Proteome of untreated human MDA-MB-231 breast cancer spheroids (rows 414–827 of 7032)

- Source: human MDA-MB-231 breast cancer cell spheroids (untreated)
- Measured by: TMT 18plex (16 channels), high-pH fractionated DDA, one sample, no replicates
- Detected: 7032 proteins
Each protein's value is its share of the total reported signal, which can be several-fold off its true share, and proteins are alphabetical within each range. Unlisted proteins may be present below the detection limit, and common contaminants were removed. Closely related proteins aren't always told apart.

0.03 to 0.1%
Gene	Description
AARS1	Alanine--tRNA ligase, cytoplasmic
ABCE1	ATP-binding cassette sub-family E member 1
ABCF1	ATP-binding cassette sub-family F member 1
ACACA	Acetyl-CoA carboxylase 1
ACOT7	Cytosolic acyl coenzyme A thioester hydrolase
ACSL3	Fatty acid CoA ligase Acsl3
ADAR	Double-stranded RNA-specific adenosine deaminase
ADK	Adenosine kinase
AFG3L2	Mitochondrial inner membrane m-AAA protease component AFG3L2
AIFM1	Apoptosis-inducing factor 1, mitochondrial
AK4	Adenylate kinase 4, mitochondrial
AKR1C1	Aldo-keto reductase family 1 member C1
ALDH18A1	Delta-1-pyrroline-5-carboxylate synthase
ALDH3A2	Aldehyde dehydrogenase family 3 member A2
ALDH7A1	Alpha-aminoadipic semialdehyde dehydrogenase
ALDH9A1	4-trimethylaminobutyraldehyde dehydrogenase
ANXA11	Annexin A11
ANXA3	Annexin A3
ANXA7	Annexin A7
AP2B1	AP-2 complex subunit beta
AP2M1	AP-2 complex subunit mu
AP3D1	AP-3 complex subunit delta-1
APRT	Adenine phosphoribosyltransferase
ARHGDIB	Rho GDP-dissociation inhibitor 2
ARHGEF1	Rho guanine nucleotide exchange factor 1
ARL6IP5	PRA1 family protein 3
ARL8A	ADP-ribosylation factor-like protein 8A
ARPC1B	Actin-related protein 2/3 complex subunit 1B
ATP2B1	Plasma membrane calcium-transporting ATPase 1
ATP5F1B	ATP synthase F(1) complex subunit beta, mitochondrial
ATP5F1C	ATP synthase F(1) complex subunit gamma, mitochondrial
BCLAF1	Bcl-2-associated transcription factor 1
BLVRA	Biliverdin reductase A
BSG	Basigin
CACYBP	Calcyclin-binding protein
CALD1	Caldesmon
CALM3	Calmodulin-3
CAPNS1	Calpain small subunit 1
CAPZB	F-actin-capping protein subunit beta
CAT	Catalase
CAV1	Caveolin-1
CAVIN1	Caveolae-associated protein 1
CBR1	Carbonyl reductase [NADPH] 1
CBX3	Chromobox protein homolog 3
CD44	CD44 antigen
CD9	CD9 antigen
CDC37	Hsp90 co-chaperone Cdc37
CDC42	Cell division control protein 42 homolog
CHMP4B	Charged multivesicular body protein 4b
CNOT1	CCR4-NOT transcription complex subunit 1
CNP	2',3'-cyclic-nucleotide 3'-phosphodiesterase
CORO1B	Coronin-1B
CTBP2	C-terminal-binding protein 2
CTNNB1	Catenin beta-1
CYFIP1	Cytoplasmic FMR1-interacting protein 1
DCTN1	Dynactin subunit 1
DCTN2	Dynactin subunit 2
DDOST	Dolichyl-diphosphooligosaccharide--protein glycosyltransferase 48 kDa subunit
DDX1	ATP-dependent RNA helicase DDX1
DDX46	Probable ATP-dependent RNA helicase DDX46
DDX5	Probable ATP-dependent RNA helicase DDX5
DEK	Protein DEK
DLAT	Dihydrolipoyllysine-residue acetyltransferase component of pyruvate dehydrogenase complex, mitochondrial
DNAJA1	DnaJ homolog subfamily A member 1
DNAJC7	DnaJ homolog subfamily C member 7
DNAJC8	DnaJ homolog subfamily C member 8
DNM1L	Dynamin-1-like protein
DPP3	Dipeptidyl peptidase 3
ECE1	Endothelin-converting enzyme 1
ECPAS	Proteasome adapter and scaffold protein ECM29
EDF1	Endothelial differentiation-related factor 1
EEF1D	Elongation factor 1-delta
EFHD2	EF-hand domain-containing protein D2
EFTUD2	116 kDa U5 small nuclear ribonucleoprotein component
EHD1	EH domain-containing protein 1
EIF2S1	Eukaryotic translation initiation factor 2 subunit 1
EIF2S2	Eukaryotic translation initiation factor 2 subunit 2
EIF3B	Eukaryotic translation initiation factor 3 subunit B
EIF3F	Eukaryotic translation initiation factor 3 subunit F
EIF3L	Eukaryotic translation initiation factor 3 subunit L
EIF4A2	Eukaryotic initiation factor 4A-II
EIF4H	Eukaryotic translation initiation factor 4H
ELOB	Elongin-B
ENSEMBL:ENSBTAP00000024146	(Bos taurus) similar to alpha-2-macroglobulin isoform 1
ESYT1	Extended synaptotagmin-1
ESYT2	Extended synaptotagmin-2
FAM114A1	Protein NOXP20
FBL	rRNA 2'-O-methyltransferase fibrillarin
FEN1	Flap endonuclease 1
FH	Fumarate hydratase, mitochondrial
GALNT2	Polypeptide N-acetylgalactosaminyltransferase 2
GBE1	1,4-alpha-glucan-branching enzyme
GNB2	Guanine nucleotide-binding protein G(I)/G(S)/G(T) subunit beta-2
GOLGA4	Golgin subfamily A member 4
GSPT1	Eukaryotic peptide chain release factor GTP-binding subunit ERF3A
GSS	Glutathione synthetase
GSTK1	Glutathione S-transferase kappa 1
GSTM3	Glutathione S-transferase Mu 3
H3-3A	Histone H3.3
HADH	Hydroxyacyl-coenzyme A dehydrogenase, mitochondrial
HARS1	Histidine--tRNA ligase, cytoplasmic
HEXB	Beta-hexosaminidase subunit beta
HIBADH	3-hydroxyisobutyrate dehydrogenase, mitochondrial
HLA-DRB1	HLA class II histocompatibility antigen, DRB1 beta chain
HNRNPAB	Heterogeneous nuclear ribonucleoprotein A/B
HNRNPUL1	Heterogeneous nuclear ribonucleoprotein U-like protein 1
HNRNPUL2	Heterogeneous nuclear ribonucleoprotein U-like protein 2
HP1BP3	Heterochromatin protein 1-binding protein 3
HSD17B11	Estradiol 17-beta-dehydrogenase 11
HSD17B4	Peroxisomal multifunctional enzyme type 2
IDH1	Isocitrate dehydrogenase [NADP] cytoplasmic
IFI16	Gamma-interferon-inducible protein 16
IFIT1	Antiviral innate immune response effector IFIT1
IKBIP	Inhibitor of nuclear factor kappa-B kinase-interacting protein
INF2	Inverted formin-2
IPO5	Importin-5
ITGA2	Integrin alpha-2
ITGA3	Integrin alpha-3
ITGA6	Integrin alpha-6
KLC1	Kinesin light chain 1
LAP3	Cytosol aminopeptidase
LETM1	Mitochondrial proton/calcium exchanger protein
LMAN1	Protein ERGIC-53
LRRC59	Leucine-rich repeat-containing protein 59
LRRFIP1	Leucine-rich repeat flightless-interacting protein 1
MAPRE1	Microtubule-associated protein RP/EB family member 1
MCM4	DNA replication licensing factor MCM4
MCM5	DNA replication licensing factor MCM5
MTA2	Metastasis-associated protein MTA2
MYO18A	Unconventional myosin-XVIIIa
MYO1B	Unconventional myosin-Ib
NAP1L1	Nucleosome assembly protein 1-like 1
NASP	Nuclear autoantigenic sperm protein
NAT10	RNA cytidine acetyltransferase
NDUFS1	NADH-ubiquinone oxidoreductase 75 kDa subunit, mitochondrial
NOLC1	Nucleolar and coiled-body phosphoprotein 1
NSFL1C	NSFL1 cofactor p47
NUCB1	Nucleobindin-1
NUDC	Nuclear migration protein nudC
NUP93	Nuclear pore complex protein Nup93
OPA1	Dynamin-like GTPase OPA1, mitochondrial
OPTN	Optineurin
OSBP	Oxysterol-binding protein 1
P4HA1	Prolyl 4-hydroxylase subunit alpha-1
PABPC4	Polyadenylate-binding protein 4
PACSIN2	Protein kinase C and casein kinase substrate in neurons protein 2
PAFAH1B1	Platelet-activating factor acetylhydrolase IB subunit beta
PAICS	Bifunctional phosphoribosylaminoimidazole carboxylase/phosphoribosylaminoimidazole succinocarboxamide synthetase
PAK2	Serine/threonine-protein kinase PAK 2
PARK7	Parkinson disease protein 7
PC	Pyruvate carboxylase, mitochondrial
PDAP1	28 kDa heat- and acid-stable phosphoprotein
PDHA1	Pyruvate dehydrogenase E1 component subunit alpha, somatic form, mitochondrial
PDIA6	Protein disulfide-isomerase A6
PDS5B	Sister chromatid cohesion protein PDS5 homolog B
PFKL	ATP-dependent 6-phosphofructokinase, liver type
PICALM	Phosphatidylinositol-binding clathrin assembly protein
PML	Protein PML
PPP1R12A	Protein phosphatase 1 regulatory subunit 12A
PPP5C	Serine/threonine-protein phosphatase 5
PRDX5	Peroxiredoxin-5, mitochondrial
PRKCA	Protein kinase C alpha type
PRPF19	Pre-mRNA-processing factor 19
PRPF40A	Pre-mRNA-processing factor 40 homolog A
PRPF6	Pre-mRNA-processing factor 6
PRRC2C	Protein PRRC2C
PSMB7	Proteasome subunit beta type-7
PSMD11	26S proteasome non-ATPase regulatory subunit 11
PSMD13	26S proteasome non-ATPase regulatory subunit 13
PSMD3	26S proteasome non-ATPase regulatory subunit 3
PSME2	Proteasome activator complex subunit 2
PSPC1	Paraspeckle component 1
PTPN11	Tyrosine-protein phosphatase non-receptor type 11
RAB10	Ras-related protein Rab-10
RAB11B	Ras-related protein Rab-11B
RAB6A	Ras-related protein Rab-6A
RAB7A	Ras-related protein Rab-7a
RALY	RNA-binding protein Raly
RANBP1	Ran-specific GTPase-activating protein
RANGAP1	Ran GTPase-activating protein 1
RBBP7	Histone-binding protein RBBP7
RHOA	Transforming protein RhoA
RNF213	E3 ubiquitin-protein ligase RNF213
ROCK2	Rho-associated protein kinase 2
RPL19	Large ribosomal subunit protein eL19
RPL26	Large ribosomal subunit protein uL24
RPL28	Large ribosomal subunit protein eL28
RPL30	Large ribosomal subunit protein eL30
RPL31	Large ribosomal subunit protein eL31
RPL5	Large ribosomal subunit protein uL18
RPL7A	Large ribosomal subunit protein eL8
RPN2	Dolichyl-diphosphooligosaccharide--protein glycosyltransferase subunit 2
RPS24	Small ribosomal subunit protein eS24
RPS28	Small ribosomal subunit protein eS28
RPS6	Small ribosomal subunit protein eS6
RPS6KA3	Ribosomal protein S6 kinase alpha-3
RPSA	Small ribosomal subunit protein uS2
RRM1	Ribonucleoside-diphosphate reductase large subunit
RSL1D1	Ribosomal L1 domain-containing protein 1
RUVBL2	RuvB-like 2
SACM1L	Phosphatidylinositol-3-phosphatase SAC1
SAFB	Scaffold attachment factor B1
SAFB2	Scaffold attachment factor B2
SAR1A	Small COPII coat GTPase SAR1A
SARS1	Serine--tRNA ligase, cytoplasmic
SCP2	Sterol carrier protein 2
SEPTIN11	Septin-11
SEPTIN7	Septin-7
SERPINB6	Serpin B6
SERPINB9	Serpin B9
SF3A1	Splicing factor 3A subunit 1
SF3B3	Splicing factor 3B subunit 3
SFN	14-3-3 protein sigma
SHMT2	Serine hydroxymethyltransferase, mitochondrial
SLC25A13	Electrogenic aspartate/glutamate antiporter SLC25A13, mitochondrial
SLC25A24	Mitochondrial adenyl nucleotide antiporter SLC25A24
SMARCC2	SWI/SNF complex subunit SMARCC2
SMC4	Structural maintenance of chromosomes protein 4
SNX3	Sorting nexin-3
SNX6	Sorting nexin-6
SOD1	Superoxide dismutase [Cu-Zn]
SON	Protein SON
SPAG9	C-Jun-amino-terminal kinase-interacting protein 4
SRP68	Signal recognition particle subunit SRP68
SRRM2	Serine/arginine repetitive matrix protein 2
SRSF10	Serine/arginine-rich splicing factor 10
SRSF3	Serine/arginine-rich splicing factor 3
SSBP1	Single-stranded DNA-binding protein, mitochondrial
SVIL	Supervillin
SWAP70	Switch-associated protein 70
SYNCRIP	Heterogeneous nuclear ribonucleoprotein Q
TBCA	Tubulin-specific chaperone A
TCERG1	Transcription elongation regulator 1
TIMM44	Mitochondrial import inner membrane translocase subunit TIM44
TMA7	Translation machinery-associated protein 7
TMED10	Transmembrane emp24 domain-containing protein 10
TMED2	Transmembrane emp24 domain-containing protein 2
TMED9	Transmembrane emp24 domain-containing protein 9
TMOD3	Tropomodulin-3
TNKS1BP1	182 kDa tankyrase-1-binding protein
TNPO1	Transportin-1
TOP2B	DNA topoisomerase 2-beta
TPM3	Tropomyosin alpha-3 chain
TPP2	Tripeptidyl-peptidase 2
TRIM25	E3 ubiquitin/ISG15 ligase TRIM25
UACA	Uveal autoantigen with coiled-coil domains and ankyrin repeats
UBA6	Ubiquitin-like modifier-activating enzyme 6
UBR4	E3 ubiquitin-protein ligase UBR4
UGGT1	UDP-glucose:glycoprotein glucosyltransferase 1
UGP2	UTP--glucose-1-phosphate uridylyltransferase
UQCRC1	Cytochrome b-c1 complex subunit 1, mitochondrial
UQCRC2	Cytochrome b-c1 complex subunit 2, mitochondrial
USO1	General vesicular transport factor p115
USP5	Ubiquitin carboxyl-terminal hydrolase 5
UTRN	Utrophin
VPS26A	Vacuolar protein sorting-associated protein 26A
VPS35	Vacuolar protein sorting-associated protein 35
YARS1	Tyrosine--tRNA ligase, cytoplasmic
YLPM1	YLP motif-containing protein 1

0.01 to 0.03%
Gene	Name
ACOT9	Acyl-coenzyme A thioesterase 9, mitochondrial
ACSL5	Long-chain-fatty-acid--CoA ligase 5
ACTR2	Actin-related protein 2
ADH5	Alcohol dehydrogenase class-3
ANP32A	Acidic leucine-rich nuclear phosphoprotein 32 family member A
AP1B1	AP-1 complex subunit beta-1
AP1M1	AP-1 complex subunit mu-1
APEX1	DNA repair nuclease/redox regulator APEX1
API5	Apoptosis inhibitor 5
APLP2	Amyloid beta precursor like protein 2
ARPC1A	Actin-related protein 2/3 complex subunit 1A
ARPC5	Actin-related protein 2/3 complex subunit 5
ASPH	Aspartyl/asparaginyl beta-hydroxylase
ATIC	Bifunctional purine biosynthesis protein ATIC
ATP5MJ	ATP synthase F(0) complex subunit j, mitochondrial
ATP5PO	ATP synthase peripheral stalk subunit OSCP, mitochondrial
ATP6V1A	V-type proton ATPase catalytic subunit A
ATXN2L	Ataxin-2-like protein
BAG2	BAG family molecular chaperone regulator 2
BASP1	Brain acid soluble protein 1
CCAR1	Cell division cycle and apoptosis regulator protein 1
CDK1	Cyclin-dependent kinase 1
COLGALT1	Procollagen galactosyltransferase 1
CPT1A	Carnitine O-palmitoyltransferase 1, liver isoform
CS	Citrate synthase, mitochondrial
CTSA	Lysosomal protective protein
CTSZ	Cathepsin Z
CUL2	Cullin-2
CUL5	Cullin-5
DDX21	Nucleolar RNA helicase 2
DDX23	Probable ATP-dependent RNA helicase DDX23
DKC1	H/ACA ribonucleoprotein complex subunit DKC1
DLST	Dihydrolipoyllysine-residue succinyltransferase component of 2-oxoglutarate dehydrogenase complex, mitochondrial
DNAJA2	DnaJ homolog subfamily A member 2
DNAJC3	DnaJ homolog subfamily C member 3
DNMT1	DNA (cytosine-5)-methyltransferase 1
DTYMK	Thymidylate kinase
DYNC1LI1	Cytoplasmic dynein 1 light intermediate chain 1
EIF3D	Eukaryotic translation initiation factor 3 subunit D
EIF4G3	Eukaryotic translation initiation factor 4 gamma 3
ELAVL1	ELAV-like protein 1
EPB41L2	Band 4.1-like protein 2
ERAP1	Endoplasmic reticulum aminopeptidase 1
ETFA	Electron transfer flavoprotein subunit alpha, mitochondrial
FKBP3	Peptidyl-prolyl cis-trans isomerase FKBP3
FLII	Protein flightless-1 homolog
FSCN1	Fascin
FTH1	Ferritin heavy chain
GLOD4	Glyoxalase domain-containing protein 4
GOLM1	Golgi membrane protein 1
GSTP1	Glutathione S-transferase P
GTPBP4	GTP-binding protein 4
HCFC1	Host cell factor 1
HDGF	Hepatoma-derived growth factor
HEBP1	Heme-binding protein 1
HM13	Signal peptide peptidase
HNRNPH1	Heterogeneous nuclear ribonucleoprotein H
HTATSF1	17S U2 SnRNP complex component HTATSF1
IMUP	Immortalization up-regulated protein
KARS1	Lysine--tRNA ligase
LARP1	La-related protein 1
LIMA1	LIM domain and actin-binding protein 1
LMO7	LIM domain only protein 7
LNPEP	Leucyl-cystinyl aminopeptidase
LRBA	Lipopolysaccharide-responsive and beige-like anchor protein
LUC7L3	Luc7-like protein 3
MAGOH	Protein mago nashi homolog
MARS1	Methionine--tRNA ligase, cytoplasmic
MCM6	DNA replication licensing factor MCM6
MIF	Macrophage migration inhibitory factor
MRE11	Double-strand break repair protein MRE11
MT-CO2	Cytochrome c oxidase subunit 2
MYBBP1A	Myb-binding protein 1A
MYDGF	Myeloid-derived growth factor
NARS1	Asparagine--tRNA ligase, cytoplasmic
NCAPD2	Condensin complex subunit 1
NCKAP1	Nck-associated protein 1
NMT1	Glycylpeptide N-tetradecanoyltransferase 1
NOMO3	BOS complex subunit NOMO3
NT5E	5'-nucleotidase
NUP205	Nuclear pore complex protein Nup205
NUP98	Nuclear pore complex protein Nup98-Nup96
PDLIM5	PDZ and LIM domain protein 5
PDS5A	Sister chromatid cohesion protein PDS5 homolog A
PITRM1	Presequence protease, mitochondrial
PLOD3	Multifunctional procollagen lysine hydroxylase and glycosyltransferase LH3
PNN	Pinin
POR	NADPH--cytochrome P450 reductase
PPIF	Peptidyl-prolyl cis-trans isomerase F, mitochondrial
PPP2CB	Serine/threonine-protein phosphatase 2A catalytic subunit beta isoform
PRKAR1A	cAMP-dependent protein kinase type I-alpha regulatory subunit
PSMA3	Proteasome subunit alpha type-3
PSMC2	26S proteasome regulatory subunit 7
PSMC4	26S proteasome regulatory subunit 6B
PSMC6	26S proteasome regulatory subunit 10B
PSME3	Proteasome activator complex subunit 3
PTPN1	Tyrosine-protein phosphatase non-receptor type 1
PUF60	Poly(U)-binding-splicing factor PUF60
PXN	Paxillin
RAB2A	Ras-related protein Rab-2A
RAN	GTP-binding nuclear protein Ran
RBM12	RNA-binding protein 12
RBM14	RNA-binding protein 14
RBM25	RNA-binding protein 25
RBM3	RNA-binding protein 3
RHEB	GTP-binding protein Rheb
RNPEP	Aminopeptidase B
RO60	RNA-binding protein RO60
RPL10	Large ribosomal subunit protein uL16
RPL36A	Large ribosomal subunit protein eL42
RPL37	Large ribosomal subunit protein eL37
RPL9	Large ribosomal subunit protein uL6
RPS21	Small ribosomal subunit protein eS21
RPS8	Small ribosomal subunit protein eS8
RTCB	RNA-splicing ligase RtcB homolog
S100A13	Protein S100-A13
SAE1	SUMO-activating enzyme subunit 1
SAP18	Histone deacetylase complex subunit SAP18
SART3	Spliceosome associated factor 3, U4/U6 recycling protein
SEPTIN2	Septin-2
SH3KBP1	SH3 domain-containing kinase-binding protein 1
SKP1	S-phase kinase-associated protein 1
SLC25A11	Mitochondrial 2-oxoglutarate/malate carrier protein
SLC3A2	Amino acid transporter heavy chain SLC3A2
SMCHD1	Structural maintenance of chromosomes flexible hinge domain-containing protein 1
SNRPA	U1 small nuclear ribonucleoprotein A
SPATS2L	SPATS2-like protein
SRP14	Signal recognition particle 14 kDa protein
SRP72	Signal recognition particle subunit SRP72
SRPK1	SRSF protein kinase 1
SRSF2	Serine/arginine-rich splicing factor 2
STOML2	Stomatin-like protein 2, mitochondrial
SUCLG2	Succinate--CoA ligase [GDP-forming] subunit beta, mitochondrial
TARDBP	TAR DNA-binding protein 43
TBCD	Tubulin-specific chaperone D
TBRG4	FAST kinase domain-containing protein 4
TFAM	Transcription factor A, mitochondrial
TJP1	Tight junction protein 1
TMPO	Lamina-associated polypeptide 2, isoform alpha
TMX1	Thioredoxin-related transmembrane protein 1
TRAP1	Heat shock protein 75 kDa, mitochondrial
TRIP11	Thyroid receptor-interacting protein 11
TWF1	Twinfilin-1
TXLNA	Alpha-taxilin
UBE2V1	Ubiquitin-conjugating enzyme E2 variant 1
UBTF	Nucleolar transcription factor 1
UQCRB	Cytochrome b-c1 complex subunit 7
USP14	Ubiquitin carboxyl-terminal hydrolase 14
VAMP8	Vesicle-associated membrane protein 8
VAPB	Vesicle-associated membrane protein-associated protein B/C
XPNPEP1	Xaa-Pro aminopeptidase 1
YBX1	Y-box-binding protein 1
YWHAB	14-3-3 protein beta/alpha
YWHAH	14-3-3 protein eta
ZC3HAV1	Zinc finger CCCH-type antiviral protein 1